GLE1 (mRNA export factor GLE1), Homo sapiens (entries 1 to 182 of 365)

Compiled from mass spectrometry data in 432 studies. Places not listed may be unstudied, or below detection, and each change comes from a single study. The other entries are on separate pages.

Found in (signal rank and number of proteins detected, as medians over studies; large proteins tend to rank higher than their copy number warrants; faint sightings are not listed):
• ERα-CALUX cells | rank 400 of 4700 (1 study)
• umbilical vein endothelial cells | rank 910 of 5400 (3 studies, 99 to 4400)
• SKOV3-IP1 cells | rank 1400 of 6300 (1 study)
• K029A cells | rank 1600 of 6600 (1 study)
• LS174T cells | rank 1600 of 6000 (1 study)
• RC-K8 cells | rank 2000 of 7800 (1 study)
• SUM159PT cells | rank 1900 of 6400 (3 studies, 1900 to 2900)
• MDA-MB-231-LM2 cells | rank 1800 of 5600 (1 study)
• OCI-Ly1 cells | rank 2100 of 7900 (1 study)
• fibroblasts (Homo sapiens with Human betaherpesvirus 5) | rank 2000 of 6900 (1 study)
• A549 cells (Homo sapiens with Simian adenovirus Y25 with Severe acute respiratory syndrome coronavirus 2) | rank 2000 of 6400 (1 study)
• NCI-H660 cells | rank 2500 of 9500 (1 study)
• MEL202 R625G-DEG cells | rank 2300 of 7900 (1 study)
• MCF7 and T47D cells | rank 2300 of 7400 (1 study)
• NCI-H929 cells | rank 2500 of 8500 (1 study)
• SK-BR-3 cells | rank 2000 of 5600 (1 study)
• HMy2.C1R cells | rank 2400 of 7700 (1 study)
• JJN-3 cells | rank 2500 of 8400 (1 study)
• CD4+ T cells | rank 2500 of 7700 (2 studies, 1500 to 3400)
• Flp-In 293 cells | rank 2500 of 7700 (1 study)
• vertebra | rank 2200 of 5700 (1 study)
• cancer cell lines | rank 2400 of 7300 (1 study)
• D283 Med cells | rank 2800 of 9600 (1 study)
• OPM-2 cells | rank 2600 of 8100 (1 study)
• LP-1 cells | rank 2600 of 8100 (1 study)
• Flp-In T-REx 293 cells | rank 2600 of 8300 (1 study)
• HFFF-TERT fibroblasts (Homo sapiens with human cytomegalovirus) | rank 2300 of 5800 (1 study)
• urothelial cells | rank 2700 of 7500 (1 study)
• HL-60 cells | rank 2400 of 5700 (3 studies, 2200 to 3400)
• N/TERT-1 keratinocytes | rank 2600 of 6900 (1 study)
• urothelial cells (Homo sapiens with BK polyomavirus) | rank 2700 of 7500 (1 study)
• TIG-3 cells | rank 2600 of 6700 (1 study)
• A549 cells (Homo sapiens with Influenza A virus) | rank 3000 of 8800 (2 studies, 1900 to 4200)
• glioblastoma stem cells | rank 1600 of 2500 (1 study)
• embryonic stem cells | rank 2700 of 7200 (5 studies, 2500 to 5000)
• Huh7 cells (Homo sapiens with MERS coronavirus) | rank 2700 of 6900 (1 study)
• NALM-6 cells | rank 2900 of 8100 (1 study)
• KBM-7 cells | rank 2800 of 7500 (1 study)
• BT-20 cells | rank 3000 of 8100 (1 study)
• fibroblasts | rank 2800 of 7000 (4 studies, 2300 to 3400)
• MM.1S cells | rank 2800 of 6900 (4 studies, 2500 to 3500)
• NT2-D1 cells | rank 2400 of 4800 (1 study)
• vertebra bone marrow | rank 2500 of 5400 (1 study)
• iPSC-derived cardiomyocytes | rank 3600 of 11000 (1 study)
• pelvis | rank 2600 of 5400 (1 study)
• KM12 cells | rank 2800 of 6700 (1 study)
• RH36 cells | rank 2300 of 4300 (1 study)
• HMC3 cells | rank 3200 of 8100 (2 studies, 2400 to 3900)
• hESC-derived organoids | rank 3000 of 7200 (1 study)
• fibroblasts (Homo sapiens with Murine respirovirus) | rank 3000 of 7300 (1 study)
• renal proximal tubular epithelial cells (Homo sapiens with BK polyomavirus) | rank 3100 of 7500 (1 study)
• HT-1080 cells | rank 3300 of 8500 (2 studies, 2900 to 3700)
• T47D cells | rank 2800 of 6200 (2 studies, 2000 to 3600)
• renal proximal tubular epithelial cells | rank 3100 of 7500 (1 study)
• OCI-AML2 cells | rank 1900 of 2700 (1 study)
• THP-1 macrophages (Homo sapiens with Vaccinia virus) | rank 3100 of 7200 (1 study)
• Huh7 cells | rank 3100 of 7400 (9 studies, middle half 2600 to 3800)
• PSN1 cells | rank 3400 of 8900 (1 study)
• RPMI-8226 cells | rank 2900 of 6200 (2 studies, 2600 to 3100)
• T-REx-293 cells | rank 3500 of 8900 (1 study)
• OVCAR-8 cells | rank 2900 of 6300 (2 studies, 2800 to 3100)
• KMS-34 cells | rank 2500 of 4700 (1 study)
• trophectoderm-like cells | rank 3500 of 8600 (1 study)
• Ewing sarcoma cells | rank 3200 of 7300 (1 study)
• HEK293 Flp-In cells | rank 3500 of 8400 (1 study)
• LNCaP AI cells | rank 3100 of 6700 (1 study)
• AC16 cells | rank 3100 of 6500 (2 studies, 1700 to 4400)
• HFFF-TERT fibroblasts | rank 3200 of 6900 (2 studies, 3000 to 3300)
• iPSC-derived macrophages | rank 3600 of 9100 (1 study)
• HaCaT cells | rank 3500 of 8400 (3 studies, 3300 to 4000)
• KCNR cells | rank 3600 of 8700 (1 study)
• TEX cells | rank 3200 of 6800 (1 study)
• cardiac organoids | rank 3100 of 6600 (1 study)
• NCI-H2030 cells | rank 3000 of 6200 (1 study)
• HEK293 cells | rank 3200 of 7100 (27 studies, middle half 2600 to 4100)
• HFFF-TERT fibroblasts (Homo sapiens with Vaccinia virus) | rank 3200 of 6900 (2 studies, 3000 to 3400)
• ARPE-19 cells | rank 3500 of 8300 (1 study)
• Mast97 cells | rank 3600 of 8700 (1 study)
• MAST109 cells | rank 3600 of 8700 (1 study)
• KYSE-270 cells | rank 3500 of 8300 (1 study)
• SNU-C5 cells (Homo sapiens with Escherichia coli) | rank 3700 of 9100 (1 study)
• K562 cells | rank 3300 of 7000 (15 studies, middle half 2600 to 3600)
• OV231 cells | rank 3300 of 7200 (1 study)
• SNU-C5 cells | rank 3500 of 8000 (1 study)
• iPSC-derived neural cells | rank 3600 of 8300 (1 study)
• HAP1 cells | rank 3300 of 7100 (9 studies, middle half 2800 to 3600)
• nasal epithelium ALI culture (Homo sapiens with Severe acute respiratory syndrome coronavirus 2) | rank 2600 of 4300 (1 study)
• 1321N1 cells | rank 4100 of 11000 (1 study)
• LM2 cells | rank 3400 of 7400 (1 study)
• LS180 cells | rank 4200 of 11000 (1 study)
• glioma stem cells | rank 3700 of 8500 (2 studies, 2800 to 4600)
• Huh7 cells (Homo sapiens with Severe acute respiratory syndrome coronavirus 2) | rank 3500 of 7600 (1 study)
• kidney organoids | rank 2600 of 4200 (1 study)
• 293T cells | rank 3500 of 7600 (1 study)
• 293T cells (Homo sapiens with Severe acute respiratory syndrome coronavirus 2) | rank 3500 of 7600 (1 study)
• nasal epithelium ALI culture | rank 2700 of 4300 (1 study)
• iPSC-derived neuronal cells | rank 3600 of 7600 (1 study)
• HEK293T cells | rank 3200 of 6300 (25 studies, middle half 2600 to 3500)
• cultured breast cell line | rank 3400 of 6900 (1 study)
• HFFF-TERT fibroblasts (Homo sapiens with Human betaherpesvirus 5) | rank 3400 of 7000 (2 studies, 3300 to 3500)
• MOLT-4 cells | rank 3200 of 6100 (1 study)
• medulloblastoma tumor | rank 3700 of 8300 (1 study)
• SW480 cells | rank 3500 of 6900 (7 studies, 3200 to 4500)
• WM239A cells | rank 3500 of 7200 (1 study)
• proximal tubular epithelial cells | rank 3300 of 6400 (1 study)
• skin tumor | rank 3400 of 6500 (1 study)
• THP-1 macrophages | rank 3300 of 6300 (2 studies, 2900 to 3700)
• fibroblasts (Homo sapiens with human cytomegalovirus) | rank 3400 of 6600 (1 study)
• NB1 cells | rank 3800 of 8300 (2 studies, 3300 to 4400)
• MCF7 cells | rank 3700 of 7500 (10 studies, middle half 3400 to 4200)
• MelJuSo cells | rank 3500 of 6700 (1 study)
• acute myeloid leukemia cells | rank 2800 of 4300 (1 study)
• induced pluripotent stem cells | rank 3700 of 7800 (12 studies, middle half 3400 to 4500)
• MIA PaCa-2 cells | rank 3300 of 6100 (7 studies, 2600 to 4200)
• Ramos cells | rank 3400 of 6600 (1 study)
• naive pluripotent stem cells | rank 2800 of 4300 (1 study)
• HEK293T cells (Homo sapiens with Severe acute respiratory syndrome coronavirus 2) | rank 3100 of 5200 (1 study)
• HepG2 cells | rank 3700 of 7400 (14 studies, middle half 2800 to 4000)
• neural stem cells | rank 3900 of 8400 (2 studies, 3700 to 4100)
• HaCaT cells (Homo sapiens with Human alphaherpesvirus 1) | rank 3300 of 5800 (1 study)
• limbal epithelial stem cells | rank 2800 of 4100 (1 study)
• cervical squamous cell carcinoma cells | rank 3400 of 6300 (1 study)
• RKO cells | rank 3600 of 7100 (4 studies, 2500 to 4400)
• U1 cells (Homo sapiens with Human immunodeficiency virus 1) | rank 3500 of 6400 (1 study)
• Kasumi-1 cells | rank 3100 of 5200 (2 studies, 2200 to 4000)
• RD cells | rank 3800 of 7700 (2 studies, 3100 to 4400)
• A-498 cells | rank 3700 of 7400 (1 study)
• HT-29 cells | rank 4100 of 9100 (3 studies, 3600 to 4500)
• H441 cells | rank 3800 of 7700 (2 studies, 3400 to 4200)
• DLD-1 cells | rank 4100 of 8900 (3 studies, 2800 to 5800)
• HCT116 cells | rank 3500 of 6700 (17 studies, middle half 3000 to 3900)
• iPSC-derived cardiac cells | rank 3600 of 6800 (1 study)
• OCI-AML3 cells | rank 2900 of 4300 (1 study)
• GP2d cells | rank 3600 of 6700 (1 study)
• MDA-MB-231 cells | rank 3700 of 7000 (9 studies, middle half 2600 to 4300)
• mesenchymal stem cells | rank 3600 of 6900 (2 studies, 2400 to 4900)
• THP-1 cells | rank 3400 of 5900 (6 studies, 2400 to 4300)
• SH-SY5Y cells | rank 3900 of 8000 (10 studies, middle half 3100 to 4300)
• SK-MEL-2 cells | rank 3600 of 6600 (1 study)
• HLE-B3 cells | rank 3000 of 4600 (1 study)
• H460 cells | rank 3600 of 6500 (1 study)
• iPSC-derived endothelial cells | rank 3600 of 6700 (1 study)
• HCT-15 cells | rank 3400 of 5900 (2 studies, 2400 to 4400)
• A2780 cells | rank 3900 of 7600 (2 studies, 3500 to 4200)
• SEM cells | rank 4000 of 8100 (1 study)
• U-87 MG cells | rank 4000 of 7900 (2 studies, 3400 to 4500)
• SU.86.86 cells | rank 4000 of 7900 (1 study)
• A549 cells (Homo sapiens with Human adenovirus C serotype 5) | rank 3400 of 5600 (1 study)
• KM12SM cells | rank 3700 of 6700 (1 study)
• mammary xenograft tumor (Homo sapiens with Mus musculus) | rank 4000 of 8100 (1 study)
• MFM223 and MDA-MB-231 cells | rank 3700 of 6900 (1 study)
• U937 cells | rank 3600 of 6400 (3 studies, 1600 to 3800)
• NCI-H1568 cells | rank 3800 of 7200 (1 study)
• A549-ACE2 cells | rank 3400 of 5700 (2 studies, 3300 to 3600)
• midbrain organoids | rank 3600 of 6300 (1 study)
• BE(2)-C cells | rank 3900 of 7400 (1 study)
• 22Rv1 cells | rank 3700 of 6700 (3 studies, 2700 to 4400)
• T-ALL cells | rank 4000 of 7500 (1 study)
• pelvis bone marrow | rank 3400 of 5500 (1 study)
• A549 cells | rank 3900 of 7400 (16 studies, middle half 3400 to 4200)
• colon cancer cells | rank 3600 of 6100 (1 study)
• iPSC-derived dopaminergic neurons | rank 4300 of 8800 (1 study)
• AML cells | rank 3500 of 5800 (2 studies, 3500 to 3600)
• Hep3B2.1-7 cells | rank 3800 of 6600 (1 study)
• BT-549 cells | rank 4000 of 7200 (2 studies, 3900 to 4000)
• blastocyst | rank 3500 of 5800 (1 study)
• A549-ACE2 cells (Homo sapiens with Severe acute respiratory syndrome coronavirus 2) | rank 3500 of 5700 (2 studies, 3400 to 3600)
• prostate cancer cells | rank 4300 of 8400 (2 studies, 3500 to 5000)
• DAOY cells | rank 3900 of 7000 (1 study)
• SK-MEL-28 cells | rank 4800 of 11000 (1 study)
• HUVEC | rank 4300 of 8500 (3 studies, 4200 to 5800)
• PC-3 cells | rank 4000 of 7500 (4 studies, 2500 to 4900)
• endothelial colony forming cells | rank 4300 of 8300 (1 study)
• Calu-3 cells (Homo sapiens with Severe acute respiratory syndrome coronavirus 2) | rank 4000 of 7400 (3 studies, 3400 to 4700)
• Huh7 cells (Homo sapiens with SARS coronavirus) | rank 3800 of 6500 (1 study)
• SNU-423 cells | rank 3800 of 6600 (1 study)
• neural progenitor cells | rank 4000 of 7300 (3 studies, 2800 to 4600)
• A375R cells | rank 3500 of 5600 (1 study)
• MD55A3 cells | rank 4100 of 7700 (1 study)
• medulloblastoma | rank 4100 of 7700 (2 studies, 3700 to 4600)
• KM12L4a cells | rank 3500 of 5600 (1 study)
• hTERT RPE-1 cells | rank 4200 of 7800 (2 studies, 3900 to 4400)